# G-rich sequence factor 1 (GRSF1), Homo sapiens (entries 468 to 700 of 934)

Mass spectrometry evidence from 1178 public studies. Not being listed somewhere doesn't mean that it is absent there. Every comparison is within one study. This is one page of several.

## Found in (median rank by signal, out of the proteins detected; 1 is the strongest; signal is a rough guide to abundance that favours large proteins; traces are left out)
  telencephalic organoids | #2100 of 5900 (1 study)
  JeKo-1 cells | #2100 of 5500 (1 study)
  pancreatic stroma | #2000 of 5300 (1 study)
  NB4 cells | #2000 of 4900 (2 studies, 1300 to 2700)
  IMR-90 cells | #2400 of 7500 (1 study)
  RCC4 cells | #2200 of 6300 (1 study)
  SK-HEP-1 cells | #1700 of 3600 (1 study)
  retinal pigment epithelium | #2400 of 7100 (1 study)
  HEK293T cells (Homo sapiens with Severe acute respiratory syndrome coronavirus 2) | #2000 of 5200 (1 study)
  92-1 cells | #1500 of 2900 (1 study)
  GAMG cells | #2400 of 7000 (2 studies, 1700 to 3000)
  BJ-5ta cells | #2300 of 6400 (1 study)
  AMO-1 cells | #1800 of 3900 (2 studies, 1200 to 2400)
  MV4-11 cells | #2300 of 6300 (6 studies, 990 to 3100)
  HPDE cells | #1400 of 2500 (1 study)
  HFFF-TERT fibroblasts (Homo sapiens with human cytomegalovirus) | #2200 of 5800 (1 study)
  CHME3 cells | #1800 of 3800 (1 study)
  HK-2 cells (Homo sapiens with Severe acute respiratory syndrome coronavirus 2) | #1900 of 4300 (1 study)
  metastatic pancreatic ductal adenocarcinoma tumor | #2400 of 7000 (1 study)
  VM-Cub-1 cells | #1400 of 2400 (1 study)
  brain endothelial cells | #2700 of 8500 (1 study)
  2102Ep cells | #1600 of 3200 (1 study)
  HPAF-II cells | #1800 of 3800 (2 studies, 1500 to 2100)
  MKN cells | #1400 of 2200 (1 study)
  PNT1A cells | #2100 of 5300 (1 study)
  pancreatic neuroendocrine neoplasm | #2400 of 7000 (1 study)
  peripheral blood leukemia cells | #2200 of 5600 (3 studies, 2100 to 2600)
  NBL-S cells | #1800 of 3900 (1 study)
  double-positive cells | #2200 of 5800 (1 study)
  NCI-H1650 cells | #1700 of 3300 (1 study)
  AC16 cells (Homo sapiens with Severe acute respiratory syndrome coronavirus 2) | #1900 of 4400 (1 study)
  MUTZ-3 cells | #1900 of 4200 (1 study)
  iPSC-derived neurons | #2400 of 6800 (6 studies, 1100 to 3200)
  kidney | #1600 of 2900 (3 studies, 1100 to 1900)
  ARPE-19 cells | #2400 of 6600 (2 studies, 2200 to 2600)
  PeTa cells | #1800 of 3700 (1 study)
  UPMM2 cells | #1600 of 3000 (1 study)
  SW1990 cells | #2500 of 7000 (1 study)
  HGEK-16 gingival keratinocytes (Homo sapiens with Aggregatibacter aphrophilus with Aggregatibacter actinomycetemcomitans) | #1700 of 3300 (1 study)
  midbrain organoids | #2400 of 6300 (1 study)
  left atrium | #2200 of 5300 (1 study)
  KCNR cells | #2800 of 8700 (1 study)
  adrenal medulla | #1500 of 2400 (1 study)
  tumor | #2400 of 6200 (1 study)
  MKL-1 cells (Homo sapiens with Merkel cell polyomavirus) | #1900 of 3900 (1 study)
  temporal artery | #2000 of 4200 (1 study)
  colorectal cancer organoids | #2400 of 6300 (2 studies, 820 to 4000)
  cortical organoids | #2100 of 4900 (4 studies, 1700 to 3800)
  thymus | #1700 of 3100 (1 study)
  RPMI-8226 cells | #2400 of 6200 (2 studies, 2300 to 2400)
  MDA-MB-415 cells | #1900 of 4000 (1 study)
  pancreas | #2400 of 6200 (3 studies, 1400 to 4200)
  left ventricle | #2200 of 5000 (5 studies, 1600 to 2800)
  coronary artery endothelial cells | #1900 of 3900 (4 studies, 1400 to 2200)
  endothelial cells | #2000 of 4300 (1 study)
  subcutaneous adipose tissue | #2100 of 4800 (2 studies, 1700 to 2500)
  NLF cells | #1800 of 3600 (1 study)
  THP-1 macrophages | #2200 of 4900 (7 studies, 1800 to 2500)
  myoblasts (Homo sapiens with Zika virus) | #1800 of 3300 (1 study)
  HepaRG cells | #1400 of 2200 (2 studies, 1300 to 1600)
  hippocampal graft (Homo sapiens with Mus musculus) | #2700 of 7600 (1 study)
  lung endothelial cells | #2900 of 8500 (1 study)
  ovarian tumor | #2700 of 7300 (3 studies, 2000 to 2800)
  trophectoderm stem cells | #1700 of 3000 (1 study)
  Mast97 cells | #2900 of 8700 (1 study)
  myocardium | #1700 of 2800 (1 study)
  myoblasts | #1800 of 3400 (1 study)
  induced regulatory T cells | #1800 of 3500 (1 study)
  iPSC-derived microglia | #2600 of 6700 (2 studies, 2300 to 2800)
  limbal epithelial stem cells | #2000 of 4100 (1 study)
  adipocytes | #1700 of 3000 (1 study)
  HCC1937 cells | #2000 of 4100 (1 study)
  dermal lymphatic endothelial cells | #2200 of 4600 (1 study)
  transplanted colon organoids | #2200 of 4700 (1 study)
  cortical neurons | #1500 of 2200 (1 study)
  kidney endothelial cells | #2900 of 8500 (1 study)
  bronchial epithelial cells (Homo sapiens with Severe acute respiratory syndrome-related coronavirus) | #2300 of 5400 (1 study)
  bronchial epithelial cells (Homo sapiens with Severe acute respiratory syndrome coronavirus 2) | #2300 of 5400 (1 study)
  temporal cortex | #2200 of 4800 (2 studies, 2100 to 2300)
  neurons | #2400 of 5800 (1 study)
  breast | #2400 of 5900 (1 study)
  LGG275 astrocytoma cells | #2300 of 5300 (1 study)
  dermal fibroblasts | #2400 of 5700 (9 studies, middle half 2200 to 3300)
  urinary bladder | #2200 of 4600 (1 study)
  pancreatic cancer cell lines | #1900 of 3500 (1 study)
  brain microvascular endothelial cells | #2200 of 4900 (5 studies, 1800 to 2500)
  NUGC-4 cells | #1600 of 2300 (1 study)
  HGEK-16 gingival keratinocytes | #1800 of 3100 (1 study)
  HMEC-1 cells | #1900 of 3300 (1 study)
  A673 cells | #2500 of 5900 (2 studies, 1600 to 3400)
  lung tumor | #2600 of 6600 (3 studies, 1700 to 3800)
  HGEK-16 gingival keratinocytes (Homo sapiens with Aggregatibacter aphrophilus) | #1900 of 3300 (1 study)
  white matter | #2700 of 6900 (1 study)
  HFFF2 cells (Homo sapiens with Human betaherpesvirus 5) | #2700 of 6800 (1 study)
  iPSC-derived cortical neurons | #2400 of 5500 (2 studies, 1900 to 2900)
  skeletal muscle | #2000 of 3700 (6 studies, 1100 to 2500)
  lung | #2500 of 5800 (5 studies, 1500 to 4300)
  brainstem | #2100 of 4000 (1 study)
  endometrium | #2100 of 4000 (1 study)
  aortic endothelial cells | #2600 of 6100 (2 studies, 2500 to 2700)
  hepatic progenitor cells | #1900 of 3400 (1 study)
  iPSC-derived macrophages | #2200 of 4500 (4 studies, 2000 to 3200)
  choroid plexus organoids | #2600 of 6300 (1 study)
  bone marrow stromal stem cells | #2000 of 3700 (1 study)
  liver metastasis | #2800 of 7000 (1 study)
  U1 cells (Homo sapiens with Human immunodeficiency virus 1) | #2700 of 6400 (1 study)
  sensorimotor cortex | #1900 of 3200 (1 study)
  colorectal tumor | #2400 of 5100 (4 studies, 1900 to 3800)
  PC-3 and PC-3M cells | #1700 of 2600 (1 study)
  Panc 10.05 cells | #2500 of 5500 (1 study)
  olfactory neuroepithelial cells | #1800 of 2900 (1 study)
  MRC-5 cells | #2300 of 4700 (2 studies, 2200 to 2400)
  peripheral blood AML blasts | #2500 of 5500 (1 study)
  cardiac endothelial cells | #3100 of 8400 (1 study)
  liver endothelial cells | #3100 of 8400 (1 study)
  BT40 cells | #2300 of 4600 (1 study)
  cardiac organoids | #2500 of 5200 (2 studies, 2000 to 2900)
  leukemic stem/progenitor cells | #3000 of 7800 (1 study)
  DAOY cells | #2600 of 5900 (2 studies, 2100 to 3100)
  kidney cortex | #2700 of 6200 (1 study)
  soleus muscle | #2300 of 4700 (2 studies, 1600 to 3100)
  hippocampus | #2400 of 4700 (2 studies, 1800 to 2900)
  iPSC-derived midbrain progenitor cells | #2800 of 6700 (1 study)
  olfactory bulb | #2000 of 3300 (1 study)
  circulating osteoprogenitor cells | #1800 of 2900 (1 study)
  blood outgrowth endothelial cells | #3200 of 8300 (1 study)
  neural stem cell spheroids | #1800 of 2600 (1 study)
  HGEK-16 gingival keratinocytes (Homo sapiens with Aggregatibacter actinomycetemcomitans) | #2000 of 3300 (1 study)
  colon mucosa | #2100 of 3700 (4 studies, 1900 to 3300)
  patient-derived glioblastoma cells | #2200 of 4100 (1 study)
  iPSC-derived neuronal cells | #3000 of 7600 (1 study)
  brain organoids (Homo sapiens with Oropouche virus) | #2500 of 5200 (1 study)
  SNU-387 cells | #2800 of 6300 (2 studies, 2700 to 2800)
  high-grade glioma | #2400 of 4600 (1 study)
  mesangial cells | #2900 of 6800 (1 study)
  meibomian gland carcinoma cells | #2100 of 3800 (1 study)
  HMy2.C1R cells | #3100 of 7700 (1 study)
  middle temporal gyrus | #2000 of 3200 (1 study)
  AML blasts | #2700 of 5800 (2 studies, 2400 to 2900)
  monocyte-derived macrophages | #2700 of 5700 (6 studies, 630 to 4100)
  umbilical vein endothelial cells | #2700 of 5600 (4 studies, 1400 to 3000)
  small airway | #1800 of 2600 (1 study)
  coronary artery smooth muscle cells | #2100 of 3600 (2 studies)
  intestinal organoid monolayers (Homo sapiens with microbial community) | #2800 of 6300 (1 study)
  rectal cancer | #2300 of 4000 (1 study)
  pleura | #2700 of 5500 (1 study)
  retina | #2300 of 4100 (2 studies, 1300 to 3300)
  primary hepatocytes | #2600 of 5400 (2 studies, 2400 to 2900)
  mobilized peripheral blood CD34+ cells | #3300 of 8300 (1 study)
  cerebellum | #2200 of 3700 (1 study)
  intracellular in epithelial cells (Pseudomonas aeruginosa with Homo sapiens) | #2400 of 4200 (1 study)
  hepatocyte-like cells | #2100 of 3300 (1 study)
  QH cells | #2200 of 3500 (1 study)
  EA.hy926 cells | #3300 of 7900 (2 studies, 1800 to 4700)
  bronchial epithelial cells | #2700 of 5500 (1 study)
  CA1 region of hippocampus | #2700 of 5300 (1 study)
  breast tumor | #2500 of 4600 (5 studies, 1200 to 4100)
  temporal lobe | #2300 of 3800 (1 study)
  aortic valve | #2300 of 3800 (1 study)
  thoracic aorta | #3100 of 6800 (1 study)
  HFFF2 cells | #3100 of 6700 (1 study)
  iPSC-derived retinal pigment epithelium | #3300 of 7600 (1 study)
  osteoblasts | #3200 of 7100 (1 study)
  ABC-1 cells | #2200 of 3300 (1 study)
  C3A cells | #2200 of 3400 (1 study)
  exocrine pancreas | #2900 of 5800 (2 studies, 2800 to 3000)
  MCF7-TR cells | #2100 of 3100 (1 study)
  iPSC-derived midbrain dopaminergic neurons | #3100 of 6800 (2 studies, 2700 to 3600)
  lung microvascular endothelial cells | #2600 of 4600 (1 study)
  HFF-1 cells (Homo sapiens with Monkeypox virus) | #2100 of 3000 (1 study)
  jejunal mucosa | #3100 of 6400 (1 study)
  placental villi (Homo sapiens with Zika virus) | #2200 of 3200 (1 study)
  bile duct | #2600 of 4600 (1 study)
  skin organoid epidermis | #3300 of 7100 (1 study)
  paraganglioma | #2300 of 3500 (1 study)
  stem cell-derived cardiomyocyte aggregates | #2400 of 4000 (1 study)
  monocytes | #2500 of 3900 (1 study)
  colon | #2600 of 4400 (5 studies, 1300 to 3100)
  skin | #2700 of 4700 (1 study)
  tonsil | #2800 of 5000 (1 study)
  hepatocytes | #2900 of 5200 (2 studies, 2700 to 3100)
  lentoid bodies | #3800 of 8700 (1 study)
  brain | #2900 of 5100 (1 study)
  bone marrow plasma cells | #3200 of 5900 (1 study)
  ovarian carcinoma | #2700 of 4400 (1 study)
  testis | #3200 of 5700 (1 study)
  SiHa cells (Homo sapiens with Human papillomavirus type 16) | #2600 of 3900 (1 study)
  organotypic epidermis | #3500 of 6700 (1 study)
  frontal cortex | #3000 of 5100 (2 studies, 2000 to 4000)
  liver | #3100 of 5100 (11 studies, middle half 2800 to 3300)
  skin-derived mast cells | #2700 of 4100 (1 study)
  entorhinal cortex | #3000 of 4800 (1 study)
  microglia | #3700 of 7200 (1 study)
  CD34+ bone marrow cells | #2800 of 4100 (1 study)
  aortic smooth muscle cells | #3100 of 5300 (1 study)
  synovial membrane | #3700 of 7000 (1 study)
  craniopharyngioma | #3200 of 5300 (1 study)
  jejunal enterocytes | #3500 of 6200 (1 study)
  prostate cancer organoids | #3800 of 7100 (1 study)
  oral squamous cell carcinoma | #3100 of 4600 (1 study)
  anterior lens capsule | #3400 of 5500 (1 study)
  cerebral cortex | #3400 of 5600 (3 studies, 3200 to 3500)
  articular chondrocytes | #3900 of 7200 (1 study)
  peripheral blood mononuclear cells | #3700 of 6100 (4 studies, 3500 to 4100)
  placenta barrier model | #4100 of 7000 (1 study)
  memory T cells | #3600 of 5500 (1 study)
  CD4+CCR6- T cells | #3400 of 5000 (1 study)
  vertebra bone marrow | #3600 of 5400 (1 study)
  CD34+ hematopoietic stem/progenitor cells | #4300 of 7000 (1 study)
  head and neck squamous cell carcinoma tumor | #5100 of 9200 (1 study)
  liver spheroids | #4100 of 5900 (1 study)

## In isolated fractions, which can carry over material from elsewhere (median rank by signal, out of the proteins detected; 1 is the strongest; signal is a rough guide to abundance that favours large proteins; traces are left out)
  K562 cells, mitochondria | #72 of 3100 (1 study)
  HAP1 cells, mitochondria | #100 of 2700 (1 study)
  SH-SY5Y cells, mitochondria | #120 of 3000 (1 study)
  U2OS cells, mitochondria | #110 of 2100 (1 study)
  PC-3 cells, extracellular vesicles | #280 of 3600 (1 study)
  HEK293 cells, mitochondria | #250 of 2900 (7 studies, 110 to 350)
  K562 cells, mitochondria soluble fraction | #220 of 2200 (1 study)
  HCT116 cells, mitochondria | #200 of 1900 (2 studies, 78 to 330)
  HEK293T cells, mitochondria | #260 of 2800 (3 studies, 150 to 310)
  HEK293F cells, microsomes | #330 of 3500 (1 study)
  U2OS cells, mitochondria-enriched membranes | #370 of 3900 (1 study)
  MDA-MB-231 cells, membranes | #450 of 4300 (1 study)
  KU812 cells, RNA-binding proteome | #270 of 1400 (1 study)
  RPE1 cells, chromatin | #500 of 4600 (1 study)
  U2OS cells, microtubule-enriched residue | #400 of 2800 (1 study)
  naive pluripotent stem cells, chromatin | #570 of 5600 (1 study)
  PC-3 cells, membranes | #540 of 4600 (1 study)
  HEK293 cells, nucleoplasm | #480 of 3700 (2 studies, 150 to 820)
  K562 cells, lysosomal insoluble fraction | #490 of 3600 (1 study)
  Jurkat cells, nucleus | #370 of 1900 (1 study)
  glioblastoma cells, mitochondria-associated membranes | #860 of 7500 (1 study)
  SH-SY5Y cells, cell surface | #510 of 2300 (1 study)